**Methanococcus maripaludis MMP1531 (Methanogenesis marker protein 2)**

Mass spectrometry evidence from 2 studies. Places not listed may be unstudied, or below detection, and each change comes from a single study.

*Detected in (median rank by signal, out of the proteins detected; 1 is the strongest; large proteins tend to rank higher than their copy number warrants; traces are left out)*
• cultured cells	#590 of 1200 (2 studies, 500 to 690)
• cultured cells (Methanococcus maripaludis with Desulfovibrio vulgaris)	#1900 of 3000 (1 study)

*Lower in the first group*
• syntrophic coculture of Methanococcus maripaludis and Desulfovibrio vulgaris; HR2 coculture sample 1000 vs ancestral coculture: 2.6× (n=5)